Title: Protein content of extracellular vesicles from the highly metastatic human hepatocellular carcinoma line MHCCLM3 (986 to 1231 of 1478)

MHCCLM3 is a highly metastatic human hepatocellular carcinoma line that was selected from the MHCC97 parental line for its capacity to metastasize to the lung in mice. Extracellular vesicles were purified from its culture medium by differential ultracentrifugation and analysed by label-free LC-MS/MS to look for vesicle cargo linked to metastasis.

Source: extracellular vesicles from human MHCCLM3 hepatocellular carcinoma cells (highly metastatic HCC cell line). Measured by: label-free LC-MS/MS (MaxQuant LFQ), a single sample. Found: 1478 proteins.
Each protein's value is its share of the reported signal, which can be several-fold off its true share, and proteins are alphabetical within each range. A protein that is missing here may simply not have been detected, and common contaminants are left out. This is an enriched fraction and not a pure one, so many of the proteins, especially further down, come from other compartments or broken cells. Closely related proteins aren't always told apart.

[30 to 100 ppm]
Gene,Description,Usual location
ABRAXAS2,BRISC complex subunit Abraxas 2,cytoplasm and nucleus
ANGPTL4,Angiopoietin-related protein 4,secreted and extracellular space
ANXA7,Annexin A7,
AP1G1,AP-1 complex subunit gamma-1,Golgi and cytoplasmic vesicle
ARMT1,Damage-control phosphatase ARMT1,
ATP6V1H,V-type proton ATPase subunit H,cytoplasmic vesicle and clathrin-coated vesicle membrane
BABAM1,BRISC and BRCA1-A complex member 1,cytoplasm and nucleus
C1S,Complement C1s subcomponent,secreted and cell surface
C8orf82,UPF0598 protein C8orf82,
CAPZA2,F-actin-capping protein subunit alpha-2,
CARS1,"Cysteine--tRNA ligase, cytoplasmic",cytoplasm
DKFZp686M0562,Uncharacterized protein DKFZp686M0562,
EIF1AX/EIF1AY,"Eukaryotic translation initiation factor 1A, X-chromosomal",cytoplasm
EIF5B,Eukaryotic translation initiation factor 5B,cytoplasm
ETFB,Electron transfer flavoprotein subunit beta,mitochondrion
EXOSC4,Exosome complex component RRP41,cytoplasm and nucleus
GET3,ATPase GET3,cytoplasm and endoplasmic reticulum
GLA,Alpha-galactosidase A,lysosome
GSK3A,Glycogen synthase kinase-3 alpha,
HABP2,Factor VII-activating protease,secreted
HGD,"Homogentisate 1,2-dioxygenase",
HMGCL,"Hydroxymethylglutaryl-CoA lyase, mitochondrial",mitochondrion and peroxisome
HNRNPC,Heterogeneous nuclear ribonucleoproteins C1/C2,nucleus
IREB2,Iron-responsive element-binding protein 2,cytoplasm
ITGA2,Integrin alpha-2,membrane
ITGA5,Integrin alpha-5,cell membrane and cell junction
L3HYPDH,Trans-3-hydroxy-L-proline dehydratase,
LANCL2,LanC-like protein 2,nucleus and cytoplasm
LZTFL1,Leucine zipper transcription factor-like protein 1,cytoplasm
MAPK3,Mitogen-activated protein kinase 3,cytoplasm and nucleus
MEAK7,MTOR-associated protein MEAK7,membrane and cytoplasm
NOTCH3,Neurogenic locus notch homolog protein 3,cell membrane and nucleus
NRBP1,Nuclear receptor-binding protein,cytoplasm and cell cortex
OAS1,2'-5'-oligoadenylate synthase 1,cytoplasm and mitochondrion
OLFML3,Olfactomedin-like protein 3,secreted
PHPT1,14 kDa phosphohistidine phosphatase,cytoplasm
POLR2C,DNA-directed RNA polymerase II subunit RPB3,nucleus
PPIH,Peptidyl-prolyl cis-trans isomerase H,nucleus and cytoplasm
PPM1A,Protein phosphatase 1A,nucleus and cytoplasm
PPP3CA,Protein phosphatase 3 catalytic subunit alpha,cytoplasm and cell membrane
PPP5C,Serine/threonine-protein phosphatase 5,nucleus and cytoplasm
PSMB5,Proteasome subunit beta type-5,cytoplasm and nucleus
RO60,RNA-binding protein RO60,cytoplasm
RPA3,Replication protein A 14 kDa subunit,nucleus
SEH1L,Nucleoporin SEH1,chromosome and centromere
SLK,STE20-like serine/threonine-protein kinase,cytoplasm
ST13/ST13P4,Hsc70-interacting protein,cytoplasm
SUPT5H,Transcription elongation factor SPT5,nucleus
TBC1D13,TBC1 domain family member 13,membrane and cytoplasm
THYN1,Thymocyte nuclear protein 1,nucleus
TRMT61A,tRNA (adenine(58)-N(1))-methyltransferase catalytic subunit TRMT61A,nucleus
TXNRD1,"Thioredoxin reductase 1, cytoplasmic",cytoplasm and nucleus
UBA6,Ubiquitin-like modifier-activating enzyme 6,
VPS28,Vacuolar protein sorting-associated protein 28 homolog,cell membrane and late endosome membrane
WARS1,"Tryptophan--tRNA ligase, cytoplasmic",cytoplasm
WRAP53,Telomerase Cajal body protein 1,nucleus and cajal body

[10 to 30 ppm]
Gene,Name,Usual location
ABCF2,ATP-binding cassette sub-family F member 2,
ACAA2,"3-ketoacyl-CoA thiolase, mitochondrial",mitochondrion
ACTN1,Alpha-actinin-1,cytoplasm and cytoskeleton
ADAM9,Disintegrin and metalloproteinase domain-containing protein 9,cell membrane and secreted
ADRM1,Proteasomal ubiquitin receptor ADRM1,cytoplasm and nucleus
AIP,AH receptor-interacting protein,cytoplasm
AP2S1,AP-2 complex subunit sigma,cell membrane and membrane
AP3B1,AP-3 complex subunit beta-1,cytoplasmic vesicle and clathrin-coated vesicle membrane
AP3S1,AP-3 complex subunit sigma-1,Golgi and cytoplasmic vesicle membrane
API5,Apoptosis inhibitor 5,nucleus and cytoplasm
APOL2,Apolipoprotein L2,cytoplasm
ARIH1,E3 ubiquitin-protein ligase ARIH1,cytoplasm and nucleus
ARPC5L,Actin-related protein 2/3 complex subunit 5-like protein,cytoplasm and cytoskeleton
ASF1A,Histone chaperone ASF1A,nucleus and chromosome
ASPSCR1,Tether containing UBX domain for GLUT4,endomembrane system and endoplasmic reticulum
ATXN10,Ataxin-10,cytoplasm and perinuclear region
AVL9,Late secretory pathway protein AVL9 homolog,recycling endosome and membrane
B4DNA3,Adenylyl cyclase-associated protein,
B4GALT4,"Beta-1,4-galactosyltransferase 4",Golgi and secreted
BAG6,Large proline-rich protein BAG6,cytoplasm and cytosol
BDH2,Dehydrogenase/reductase SDR family member 6,cytoplasm
BOLA2,BolA-like protein 2,cytoplasm and nucleus
BZW2,eIF5-mimic protein 1,cytoplasm
C1QBP,"Complement component 1 Q subcomponent-binding protein, mitochondrial",mitochondrion and nucleus
CACYBP,Calcyclin-binding protein,nucleus and cytoplasm
CANT1,Soluble calcium-activated nucleotidase 1,endoplasmic reticulum and Golgi
CAPRIN1,Caprin-1,cytoplasm and cytoplasmic ribonucleoprotein granule
CARHSP1,Calcium-regulated heat-stable protein 1,cytoplasm and p-body
CIAO1,Probable cytosolic iron-sulfur protein assembly protein CIAO1,cytoplasm
CLEC3B,Tetranectin,secreted
CNOT1,CCR4-NOT transcription complex subunit 1,cytoplasm and p-body
COPZ1,Coatomer subunit zeta-1,cytoplasm and Golgi
CTSD,Cathepsin D,lysosome and melanosome
CUL1,Cullin-1,
CUL5,Cullin-5,nucleus
DAZAP1,DAZ-associated protein 1,cytoplasm and nucleus
DDC,Aromatic-L-amino-acid decarboxylase,
DDX3X,ATP-dependent RNA helicase DDX3X,cell membrane and nucleus
DHX36,ATP-dependent DNA/RNA helicase DHX36,nucleus and cytoplasm
DKC1,H/ACA ribonucleoprotein complex subunit DKC1,nucleus and nucleolus
DNAAF10,Dynein axonemal assembly factor 10,dynein axonemal particle
DYNC1LI2,Cytoplasmic dynein 1 light intermediate chain 2,cytoplasm and cytoskeleton
DYNLT1,Dynein light chain Tctex-type 1,Golgi and cytoplasm
ECHDC1,Ethylmalonyl-CoA decarboxylase,cytoplasm and cytosol
EFEMP1,EGF-containing fibulin-like extracellular matrix protein 1,secreted and extracellular space
EIF3G,Eukaryotic translation initiation factor 3 subunit G,cytoplasm and nucleus
ELP1,Elongator complex protein 1,cytoplasm and nucleus
EXOSC6,Exosome complex component MTR3,cytoplasm and nucleus
EXOSC7,Exosome complex component RRP42,nucleus and nucleolus
EXOSC8,Exosome complex component RRP43,cytoplasm and nucleus
EXOSC9,Exosome complex component RRP45,cytoplasm and nucleus
FAT4,Protocadherin Fat 4,membrane
FBLN1,Fibulin-1,secreted and extracellular space
FDPS,Farnesyl pyrophosphate synthase,cytoplasm
FERMT2,Fermitin family homolog 2,cytoplasm and cell cortex
FLAD1,FAD synthase,mitochondrion and cytoplasm
FNTA,Protein farnesyltransferase/geranylgeranyltransferase type-1 subunit alpha,
G3BP1,Ras GTPase-activating protein-binding protein 1,cytoplasm and cytosol
GAN,Gigaxonin,cytoplasm and cytoskeleton
GNA13,Guanine nucleotide-binding protein subunit alpha-13,cell membrane and melanosome
GOLPH3,Golgi phosphoprotein 3,Golgi and mitochondrion
GPC1,Glypican-1,cell membrane and endosome
GPX2,Glutathione peroxidase 2,cytoplasm and cytosol
GPX3,Glutathione peroxidase 3,secreted
GRB2,Growth factor receptor-bound protein 2,nucleus and cytoplasm
GSK3B,Glycogen synthase kinase-3 beta,cytoplasm and nucleus
GSS,Glutathione synthetase,
HNRNPDL,Heterogeneous nuclear ribonucleoprotein D-like,nucleus and cytoplasm
HPCAL1,Hippocalcin-like protein 1,membrane
HPRT1,Hypoxanthine-guanine phosphoribosyltransferase,cytoplasm
HSPA4L,Heat shock 70 kDa protein 4L,cytoplasm and nucleus
HTATIP2,Protein HTATIP2,cytoplasm
HTRA1,Serine protease HTRA1,cell membrane and secreted
IARS2,"Isoleucine--tRNA ligase, mitochondrial",mitochondrion
IFI35,Interferon-induced 35 kDa protein,cytoplasm and nucleus
ITGB5,Integrin beta-5,cell membrane
KTN1,Kinectin,endoplasmic reticulum
KYAT1,Kynurenine--oxoglutarate transaminase 1,cytoplasm and cytosol
LAMB1,Laminin subunit beta-1,secreted and extracellular space
LASP1,LIM and SH3 domain protein 1,cytoplasm and cell cortex
LPP,Lipoma-preferred partner,nucleus and cytoplasm
LSM3,U6 snRNA-associated Sm-like protein LSm3,nucleus
LSM6,U6 snRNA-associated Sm-like protein LSm6,cytoplasm and nucleus
LTA4H,Leukotriene A-4 hydrolase,cytoplasm
MAPK14,Mitogen-activated protein kinase 14,cytoplasm and nucleus
MB2,Metastasis related protein,
MCM3,DNA replication licensing factor MCM3,nucleus and chromosome
MCM4,DNA replication licensing factor MCM4,nucleus and chromosome
MCM6,DNA replication licensing factor MCM6,nucleus and chromosome
METRNL,Meteorin-like protein,secreted
MMP14,Matrix metalloproteinase-14,cell membrane and melanosome
MOB1A/MOB1B,MOB kinase activator 1A,
MOB4,MOB-like protein phocein,cytoplasm and perinuclear region
MPI,Mannose-6-phosphate isomerase,cytoplasm
MRI1,Methylthioribose-1-phosphate isomerase,nucleus and cytoplasm
MUC13,Mucin-13,cell membrane and apical cell membrane
MYLK,"Myosin light chain kinase, smooth muscle",cytoplasm and cell projection
NEU1,Sialidase-1,lysosome and cell membrane
NHERF1,Na(+)/H(+) exchange regulatory cofactor NHE-RF1,cytoplasm and apical cell membrane
NMI,N-myc-interactor,cytoplasm and nucleus
NOTCH1,Neurogenic locus notch homolog protein 1,cell membrane and late endosome membrane
NT5C3A,Cytosolic 5'-nucleotidase 3A,cytoplasm and endoplasmic reticulum
NT5DC1,5'-nucleotidase domain-containing protein 1,
NUDT2,Bis(5'-nucleosyl)-tetraphosphatase [asymmetrical],
OGFOD1,Prolyl 3-hydroxylase OGFOD1,cytoplasm and nucleus
OIT3,Oncoprotein-induced transcript 3 protein,nucleus
OXSM,"3-oxoacyl-[acyl-carrier-protein] synthase, mitochondrial",mitochondrion
PAK1IP1,p21-activated protein kinase-interacting protein 1,nucleus and nucleolus
PAPSS1,Bifunctional 3'-phosphoadenosine 5'-phosphosulfate synthase 1,
PAPSS2,Bifunctional 3'-phosphoadenosine 5'-phosphosulfate synthase 2,
PARP1,Poly [ADP-ribose] polymerase 1,chromosome and nucleus
PCOLCE2,Procollagen C-endopeptidase enhancer 2,secreted
PDIA4,Protein disulfide-isomerase A4,endoplasmic reticulum and melanosome
PDLIM5,PDZ and LIM domain protein 5,postsynaptic density and presynapse
PFDN5,Prefoldin subunit 5,nucleus and cytoplasm
PFDN6,Prefoldin subunit 6,
PGM5,Phosphoglucomutase-like protein 5,cell junction and adherens junction
PHF5A,PHD finger-like domain-containing protein 5A,nucleus
PHYHIPL,Phytanoyl-CoA hydroxylase-interacting protein-like,
PITPNB,Phosphatidylinositol transfer protein beta isoform,Golgi and endoplasmic reticulum
PITRM1,"Presequence protease, mitochondrial",mitochondrion
PLAA,Phospholipase A-2-activating protein,nucleus and cytoplasm
PLS1,Plastin-1,cytoplasm and cell projection
PLXDC2,Plexin domain-containing protein 2,membrane
POLR2E,"DNA-directed RNA polymerases I, II, and III subunit RPABC1",nucleus and nucleolus
POLR3C,DNA-directed RNA polymerase III subunit RPC3,nucleus
PPID,Peptidyl-prolyl cis-trans isomerase D,cytoplasm and nucleus
PRDX4,Peroxiredoxin-4,cytoplasm and endoplasmic reticulum
PRMT3,Protein arginine N-methyltransferase 3,cytoplasm and cytosol
PROCR,Endothelial protein C receptor,membrane
PRPF8,Pre-mRNA-processing-splicing factor 8,nucleus
PRPS2,Ribose-phosphate pyrophosphokinase 2,
PSMB1,Proteasome subunit beta type-1,cytoplasm and nucleus
PSMB3,Proteasome subunit beta type-3,cytoplasm and nucleus
PSME1,Proteasome activator complex subunit 1,
PSMG2,Proteasome assembly chaperone 2,nucleus
PSPC1,Paraspeckle component 1,nucleus and nucleolus
PTPRS,Protein-tyrosine-phosphatase,
RAB5A,Ras-related protein Rab-5A,cell membrane and early endosome membrane
RAB5B,Ras-related protein Rab-5B,cell membrane and early endosome membrane
RHOC,Rho-related GTP-binding protein RhoC,cell membrane and cleavage furrow
ROCK1,Rho-associated protein kinase 1,cytoplasm and cytoskeleton
RPL14,Large ribosomal subunit protein eL14,cytoplasm
RPL18A,Large ribosomal subunit protein eL20,cytoplasm
RPL24,Large ribosomal subunit protein eL24,cytoplasm
RPP40,Ribonuclease P protein subunit p40,nucleus and nucleolus
RPS10,Small ribosomal subunit protein eS10,cytoplasm and nucleus
RPS19,Small ribosomal subunit protein eS19,cytoplasm and nucleus
RPS24,Small ribosomal subunit protein eS24,cytoplasm and nucleus
S100A1,Protein S100-A1,cytoplasm and sarcoplasmic reticulum
S100A13,Protein S100-A13,cytoplasm and secreted
SELENBP1,Methanethiol oxidase,nucleus and cytoplasm
SEMA4B,Semaphorin-4B,membrane
SEPTIN8,Septin-8,cytoplasm and cytoskeleton
SH3GL1,Endophilin-A2,cytoplasm and early endosome membrane
SLC25A6/SLC25A4/SLC25A5,ADP/ATP translocase 3,mitochondrion and membrane
SNRPG/SNRPGP15,Small nuclear ribonucleoprotein G,cytoplasm and cytosol
SNX27,Sorting nexin-27,early endosome membrane and cytoplasm
SORD,Sorbitol dehydrogenase,mitochondrion and cell projection
SRP54,Signal recognition particle subunit SRP54,nucleus and cytoplasm
SRP68,Signal recognition particle subunit SRP68,cytoplasm and nucleus
SRP9,Signal recognition particle 9 kDa protein,cytoplasm
SRPK1,SRSF protein kinase 1,cytoplasm and nucleus
SRPX,Sushi repeat-containing protein SRPX,cell surface
STK24,Serine/threonine-protein kinase 24,cytoplasm and nucleus
STOM,Stomatin,cell membrane and cytoplasm
STRN3,Striatin-3,cytoplasm and membrane
SYNGR2,Synaptogyrin-2,cytoplasmic vesicle membrane and cytoplasmic vesicle
SYPL1,Synaptophysin like 1,
TBCE,Tubulin-specific chaperone E,cytoplasm and cytoskeleton
TDP2,Tyrosyl-DNA phosphodiesterase 2,nucleus and pml body
TFPI,Tissue factor pathway inhibitor,secreted and microsome membrane
TGM2,Protein-glutamine gamma-glutamyltransferase 2,cytoplasm and cytosol
THADA,tRNA (32-2'-O)-methyltransferase regulator THADA,
THOC3,THO complex subunit 3,nucleus
TIGAR,"Fructose-2,6-bisphosphatase TIGAR",cytoplasm and nucleus
TOLLIP,Toll-interacting protein,cytoplasm and endosome
TPT1,Translationally-controlled tumor protein,cytoplasm
TRAP1,"Heat shock protein 75 kDa, mitochondrial",mitochondrion
TRIM25,E3 ubiquitin/ISG15 ligase TRIM25,cytoplasm and stress granule
TWF1,Twinfilin-1,cytoplasm and cytoskeleton
UBE2G2,Ubiquitin-conjugating enzyme E2 G2,endoplasmic reticulum and lipid droplet
UQCRC1,"Cytochrome b-c1 complex subunit 1, mitochondrial",mitochondrion
VAMP3/VAMP2,Vesicle-associated membrane protein 3,early endosome membrane and recycling endosome membrane
VCAM1,Vascular cell adhesion protein 1,cell membrane and secreted
VPS45,Vacuolar protein sorting-associated protein 45,Golgi and endosome membrane
WDR4,tRNA (guanine-N(7)-)-methyltransferase non-catalytic subunit WDR4,nucleus and chromosome
WDR44,WD repeat-containing protein 44,cytoplasm and cytosol
ZMYND8,MYND-type zinc finger-containing chromatin reader ZMYND8,nucleus and chromosome
ZPR1,Zinc finger protein ZPR1,nucleus and nucleolus